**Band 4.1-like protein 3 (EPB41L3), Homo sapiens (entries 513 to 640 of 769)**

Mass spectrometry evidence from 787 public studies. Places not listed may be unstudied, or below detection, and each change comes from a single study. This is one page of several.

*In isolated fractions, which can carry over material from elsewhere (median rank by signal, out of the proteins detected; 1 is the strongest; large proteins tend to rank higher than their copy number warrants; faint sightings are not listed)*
glioblastoma cells, mitochondria-associated membranes — rank 2000 of 7500 (1 study)

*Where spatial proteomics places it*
plasma membrane — U2OS cells, Flp-In 293 cells, MRC-5 cells, HFFF2 cells, fibroblasts, iNeurons

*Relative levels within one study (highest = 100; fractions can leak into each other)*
thyroid cancer cells 100, autonomic ganglia cancer cell lines 91, skin cancer cell lines 70, kidney cancer cell lines 28, down to upper aerodigestive tract cancer cell lines 9
hCMEC/D3 cells plasma membrane 100, HBMEC/ciB cells plasma membrane 90, hCMEC/D3 cells crude membranes 54, HBMEC/ciB cells crude membranes 45
HCC70 cells 100, SK-BR-3 cells 18, HCC1937 cells 16, HCC1187 cells 10, down to MCF7 cells 9
SUM185PE cells 100, HCC1599 cells 11, MDA-MB-468 cells 7, HCC2157 cells 7, down to MDA-MB-453 cells 5
Kupffer cells 100, hepatic stellate cells 36, liver sinusoidal endothelial cells 14, hepatocytes 2
right atrium 100, left atrium 40, left ventricle 24
foreskin fibroblasts 100, embryoid bodies 49, induced pluripotent stem cells 29
foreskin fibroblasts 100, embryoid bodies 75, embryonic stem cells 52
embryoid bodies 100, foreskin fibroblasts 47, embryonic stem cells 28
ECRF24 cells 100, A-498 cells 15, ACHN cells 3
MM1 cells 100, MM6 cells 89, Mono-Mac-6 cells 88, SKM-1 cells 83, down to ML-2 cells 1
RPMI-7951 cells 100, SH-4 cells 98, SK-MEL-1 cells 87, G-361 cells 86, down to A375 cells 43
CCRF-SB cells 100, Kasumi-9 cells 66, MOLT-14 cells 56, COG-LL-355h cells 18, down to MN-60 cells 4
KYSE-270 cells 100, TT cells 96, SU.86.86 cells 1
spinal cord 100, dorsal subventricular zone 90, subplate 39, lateral ganglionic eminence 33, down to medial ganglionic eminence 21
HUVEC 100, iPSC-derived endothelial cells 7, induced pluripotent stem cells 6
SK-N-AS cells 100, HEK293T cells 84, Jurkat cells 10, CAL-33 cells 9
U2OS cells 100, HEK293T cells 45, RPE1 cells 40, HCT116 cells 17
SNU-387 cells 100, Huh7 cells 86, HLF cells 84, SNU-182 cells 81, down to PH5CH hepatocytes 27
LPS141 cells 100, SK-MEL-2 cells 90, SK-MEL-147 cells 62
U2OS cells 100, GAMG cells 81, HEK293 cells 43, LNCaP cells 1, down to A549 cells 1
SNU-387 cells 100, Huh7 cells 87, HLF cells 85, SNU-182 cells 81, down to PH5CM-LTb1 cells 27
astrocytes membranes 100
NOMO-1 cells 100, MOLM-16 cells 37, K562 cells 34
fractions of HEK293T cells: REEP5-positive ER membrane vesicles 100, microsomes 56, whole 44

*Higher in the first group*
TGS1 knockdown vs control shRNA, in human acute myeloid leukaemia cells: 5.3x (n=3)
paraquat (100 µM, 24 h) vs untreated, in primary human brain microvascular endothelial cells: 1.6x (n=3)
day 25 vs day 0 of differentiation, in human cerebral organoids derived from stem cells: 1.4x (n=4)
day 43 vs day 0 of differentiation, in human cerebral organoids derived from stem cells: 1.8x (n=4)
day 70 vs day 0 of differentiation, in human cerebral organoids derived from stem cells: 2x (n=4)
day 120 vs day 0 of differentiation, in human cerebral organoids derived from stem cells: 2.3x (n=4)
cortical organoids (IDMA medium) vs undifferentiated iPSCs, in 10-week cortical organoids differentiated from human induced pluripotent stem cells vs human induced pluripotent stem cells (UCLiOO017-A-1 line): 13x (n=3)
cortical organoids (BrainPhys medium) vs undifferentiated iPSCs, in 10-week cortical organoids differentiated from human induced pluripotent stem cells vs human induced pluripotent stem cells (UCLiOO017-A-1 line): 12x (n=3)
14 days of differentiation (PBS) vs undifferentiated, in human neural stem cells differentiated in culture for 14 days vs human neural stem cells in culture: 4.6x (n=3)
30 days of differentiation vs undifferentiated stem cells, in human neocortex-derived neuroepithelial stem cell cultures: 2.2x (n=3)
60 days of differentiation vs undifferentiated stem cells, in human neocortex-derived neuroepithelial stem cell cultures: 3.9x (n=3)
90 days of differentiation vs undifferentiated stem cells, in human neocortex-derived neuroepithelial stem cell cultures: 4.2x (n=3)
embryoid bodies vs iPSCs, in embryoid bodies differentiated from human hi12 iPSCs vs human hi12 induced pluripotent stem cells: 1.7x (n=3)
embryoid body differentiation vs undifferentiated stem cells, in embryoid bodies differentiated from human H9 embryonic stem cells vs human H9 embryonic stem cells: 1.4x (n=3)
embryoid body differentiation vs undifferentiated stem cells, in embryoid bodies differentiated from human HS980 embryonic stem cells vs human HS980 embryonic stem cells: 3.5x (n=3)
MRPS27 knockout vs wild type, in human HEK293 cells: 2x (n=4)
TSPAN2 overexpression vs CD63 overexpression, in extracellular vesicles from human HEK-293T cells: 1.6x (n=3)
HNF4A DNA-binding domain deletion vs wild type, at day 16, in immature hepatocytes (day 16 of differentiation) derived from human embryonic stem cells: 2.8x (n=4)
PHLDA1 silencing vs control shRNA, in human IMR-32 neuroblastoma cells stably transduced with shRNA lentivirus: 6.6x (n=5)
induced hepatocytes vs iPSCs, both control, in induced hepatocytes differentiated from human iPSCs in culture vs human induced pluripotent stem cells: 1.8x (n=5)
Ngn2-induced neurons (18 days) vs hiPSCs, in human hiPSC-derived Ngn2-induced neurons vs human hiPSCs: 16x (n=2)
day 1 vs day 0 of neuronal differentiation, in H9 human embryonic stem cells differentiating into induced neurons by NGN2 induction: 1.5x (n=2)
day 2 vs day 0 of neuronal differentiation, in H9 human embryonic stem cells differentiating into induced neurons by NGN2 induction: 3.1x (n=2)
day 4 vs day 0 of neuronal differentiation, in H9 human embryonic stem cells differentiating into induced neurons by NGN2 induction: 5.3x (n=2)
day 6 vs day 0 of neuronal differentiation, in H9 human embryonic stem cells differentiating into induced neurons by NGN2 induction: 6.1x (n=2); this study has 3 more such comparisons
9 days of differentiation vs undifferentiated iPSCs, in human iPSC-derived NGN2-induced glial-free excitatory neurons (igNeurons) differentiated from iPSCs: 26x (n=3)
day 40 neurons vs undifferentiated iPSCs, in human iPSC-derived NGN2-induced glial-free excitatory neurons (igNeurons) differentiated from iPSCs: 95x (n=3)
day 7 of neuronal induction vs undifferentiated iPSCs, in human iPSC-derived cells carrying doxycycline-inducible NGN2, cultured feeder-free: 10x (n=3)
day 14 of neuronal induction vs undifferentiated iPSCs, in human iPSC-derived cells carrying doxycycline-inducible NGN2, cultured feeder-free: 8.5x (n=3)
day 60 vs day 5 of maturation, wild type, in human iPSC-derived cardiomyocytes: 4.1x (n=3)
day 60 vs day 5 of maturation, cTnC D65A mutant, in human iPSC-derived cardiomyocytes: 2.1x (n=3)
day 17 of differentiation vs day 0, in human induced pluripotent stem cells differentiated into keratinocytes in culture: 1.9x (n=5)
IFNγ plus LPS vs IL-4 (48 h), in macrophages differentiated from human induced pluripotent stem cells: 1.6x (n=3)
day 3 of neuronal differentiation vs undifferentiated iPSCs, in human KOLF2.1J iPSCs differentiated into neurons in culture: 12x (n=5)
day 7 of neuronal differentiation vs undifferentiated iPSCs, in human KOLF2.1J iPSCs differentiated into neurons in culture: 25x (n=5)
day 10 of neuronal differentiation vs undifferentiated iPSCs, in human KOLF2.1J iPSCs differentiated into neurons in culture: 23x (n=5)
day 14 of neuronal differentiation vs undifferentiated iPSCs, in human KOLF2.1J iPSCs differentiated into neurons in culture: 21x (n=5); this study has 2 more such comparisons
day 3 vs day 0 of doxycycline-induced NGN3 differentiation, in human NGN3-inducible iPSC-derived neurons (NGN3m line) differentiated in culture: 13x (n=3)
day 5 vs day 0 of doxycycline-induced NGN3 differentiation, in human NGN3-inducible iPSC-derived neurons (NGN3m line) differentiated in culture: 83x (n=3)
day 5 vs day 3 of doxycycline-induced NGN3 differentiation, in human NGN3-inducible iPSC-derived neurons (NGN3m line) differentiated in culture: 6.3x (n=3)
day 4 of differentiation vs day 0 iPSCs, in human Ff-I01 iPSCs differentiated into hepatocyte-like cells in 2D culture: 5.9x (n=2)
day 7 of differentiation vs day 0 iPSCs, in human Ff-I01 iPSCs differentiated into hepatocyte-like cells in 2D culture: 2.7x (n=3)
day 9 of differentiation vs day 0 iPSCs, in human Ff-I01 iPSCs differentiated into hepatocyte-like cells in 2D culture: 2.4x (n=3)
day 11 of differentiation vs day 0 iPSCs, in human Ff-I01 iPSCs differentiated into hepatocyte-like cells in 2D culture: 2.4x (n=3); this study has 3 more such comparisons
basal-out suspension culture vs Matrigel culture, both in differentiation medium for 6 days, in human jejunal enteroids derived from adult stem cells: 3x (n=4)
apical-out suspension culture vs Matrigel culture, both in differentiation medium for 6 days, in human jejunal enteroids derived from adult stem cells: 11x (n=4)
pitavastatin (24 h) vs DMSO, in BRAF-inhibitor resistant cells, in human K029A melanoma cells: 1.3x (n=3)
HSP90beta knockout vs empty vector, in human K562 cells: 1.8x (n=5)
day 15 of differentiation vs day 0, wild type, in human LUHMES cells differentiated towards neurons in culture: 2.1x (n=3)
M1 macrophages vs monocytes, in monocyte-derived myeloid cells from healthy human blood donors vs monocytes from healthy human blood donors: 2.1x (n=3)
M2 macrophages vs monocytes, in monocyte-derived myeloid cells from healthy human blood donors vs monocytes from healthy human blood donors: 2.1x (n=3)
day 2 vs day 0 of adipogenic induction, no inhibitor, in human mesenchymal stem cells during induced adipogenic differentiation: 1.8x (n=3)
PMA (96 h) vs untreated, in human MO3.13 oligodendroglial cell line: 2.2x (n=3)
PMA vs untreated, in human MO3.13 oligodendroglial cell line: 1.6x (n=3)
CAF-induced MDSC vs immature dendritic cells, in monocyte-derived myeloid cells from healthy human blood donors: 2.4x (n=3)
STAU1 knockdown vs control, in human RD embryonal rhabdomyosarcoma cells: 3.7x (n=3)
day 8 vs day 0 of neuronal induction, 3D culture, in human ReNcell neural stem cells differentiated into neurons: 1.7x (n=2)
day 18 vs day 0 of neuronal induction, 3D culture, in human ReNcell neural stem cells differentiated into neurons: 1.7x (n=2)
enlarged cells vs contact-inhibited cells, both in palbociclib for 6 days, in human RPE1 cells arrested in G1 with palbociclib: 1.4x (n=3)
MZ1-resistant vs parental, in human SUM159 breast cancer cells: 250x (n=4)
day 60 vs day 40, in intact dorsal forebrain-enriched telencephalic organoids grown from human H9 embryonic stem cells: 2.2x (n=3)
PMA-differentiated M0 macrophages vs undifferentiated THP-1 monocytes, in PMA-differentiated human THP-1 macrophages vs human THP-1 cells: 1.7x (n=3)
M1-like polarization (IFN-gamma + LPS) vs M0 macrophages, in PMA-differentiated human THP-1 macrophages: 1.5x (n=3)
M2-like polarization (IL-4 + IL-13) vs M0 macrophages, in PMA-differentiated human THP-1 macrophages: 1.5x (n=3)
temozolomide for 21 days vs untreated, in human U251 glioblastoma cells under continuous temozolomide treatment: 2.1x (n=5)
CPSF6 knockdown vs non-silencing control, both at 39 °C, in human U-2 OS osteosarcoma cells: 1.6x (n=4)
reconditioning with whole blood vs decellularized, in tissue-engineered human veins: 1.8x (n=15)

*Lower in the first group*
Alzheimer's disease vs age-matched controls, in angular gyrus of human brain, sarkosyl-insoluble fraction: 1.8x (n=44)
EBV infection (2 days) vs uninfected, in primary B cells isolated from human peripheral blood and cultured: 1.5x (n=3)
EBV infection (4 days) vs uninfected, in primary B cells isolated from human peripheral blood and cultured: 2.2x (n=3)
EBV infection (7 days) vs uninfected, in primary B cells isolated from human peripheral blood and cultured: 2.6x (n=3)
EBV infection (14 days) vs uninfected, in primary B cells isolated from human peripheral blood and cultured: 3.1x (n=3)
EBV infection (28 days) vs uninfected, in primary B cells isolated from human peripheral blood and cultured: 3.6x (n=3)
c9+FTLD-TDP vs healthy control, in brain tissue from human donors: 1.7x (n=10)
triple-negative breast tumor vs matched adjacent non-tumor tissue, in surgically resected breast tissue from patients with triple-negative breast cancer: 1.7x (n=9)
development group (neonates and infants) vs children and adults, in brain microvessels isolated from post-mortem human cortex: 3.4x (n=10)
colon tumour vs non-tumour mucosa, in extracellular vesicles isolated from the interstitium of human colon tissue: 2x (n=10)
primary colorectal cancer tumour vs normal colon tissue, in formalin-fixed paraffin-embedded tissue from colorectal cancer patients: 2x (n=16)
primary colorectal carcinoma vs normal adjacent mucosa, in colon tissue of patients with metastatic colorectal cancer: 5.1x (n=4)
colorectal cancer tumor vs adjacent normal tissue, in colon tissue from colorectal cancer patients: 2.6x (n=45)
colorectal adenocarcinoma vs matched benign colonic mucosa, in colorectal adenocarcinoma tissue of colorectal cancer patients vs colonic mucosa of colorectal cancer patients: 2.5x (n=15)
DAP5 shRNA knockdown vs non-targeting shRNA, in human H9 embryonic stem cells grown on Matrigel after passage on mouse feeder fibroblasts: 2.5x (n=4)
STIL vs FOXJ1-negative epithelium, in laser-microdissected epithelial cells from human fallopian tube lesions and high-grade serous carcinoma: 4.4x (n=8)
invasive carcinoma vs FOXJ1-negative epithelium, in laser-microdissected epithelial cells from human fallopian tube lesions and high-grade serous carcinoma: 7.5x (n=6)
cerebral amyloid angiopathy vs non-demented controls (Braak 0-3), in frontal cortex tissue homogenates from human donors: 1.7x (n=5)
gefitinib-resistant HCC827/GR vs parental HCC827, in human HCC827 lung adenocarcinoma cells: quantified only in HCC827 parental (n=3)
MG132 vs DMSO in cysteine-free medium, in human HEK293T cells: 1.8x (n=4)
JC polyomavirus infection (day 21) vs mock infection, in small extracellular vesicles from the supernatant of human iPSC-derived astrocytes: 2.4x (n=4)
JC polyomavirus infection (day 28) vs mock infection, in small extracellular vesicles from the supernatant of human iPSC-derived astrocytes: 2.6x (n=4)
TNFα and IL-1β stimulation (14 days) vs unstimulated, in small extracellular vesicles from the supernatant of human iPSC-derived astrocytes: 2.1x (n=5)
chronic BRAF-inhibitor resistant vs parental, both DMSO-treated, in human K029A melanoma cells: 31x (n=3)
ATP6V1E1 knockdown vs non-targeting control, in lysosomes isolated by Lyso-IP from human K562 CRISPRi cells (total lysosomal extract): 2.4x (n=3)
chromophobe renal cell carcinoma tumour vs adjacent healthy kidney tissue, in adjacent non-tumour kidney tissue from patients with chromophobe renal cell carcinoma: 7.6x (n=10)
liver metastasis vs normal adjacent colon mucosa, in liver tissue of patients with metastatic colorectal cancer vs colon tissue of patients with metastatic colorectal cancer: 6.5x (n=4)
M2a vs M1 polarization, both in 2D culture, in human macrophages cultured on type I collagen: 2.4x (n=2)
formalin-fixed paraffin-embedded vs fresh frozen preservation, in WHO grade I meningioma tumour tissue from patients: 1.7x (n=8)
interleukin-4 (M2a polarisation) vs M-CSF-only control, in surface proteins of human monocyte-derived macrophages differentiated in culture from CD14+ blood monocytes: 2.1x (n=2)
HPV8-E7 wild type vs empty vector, in culture supernatant of human N/TERT keratinocytes grown on fibronectin: quantified only in empty vector (n=6)
day 59 duct-like organoids vs day 13 pancreatic progenitors, in pancreatic cells differentiated in vitro from human embryonic stem cell line HUES8: 1.9x (n=3)
long-term zinc treatment vs untreated, in human PC-3 prostate cancer cells: 23x (n=3)
fragile X syndrome vs control, in neurons differentiated from human pluripotent stem cells: 1.5x (n=4)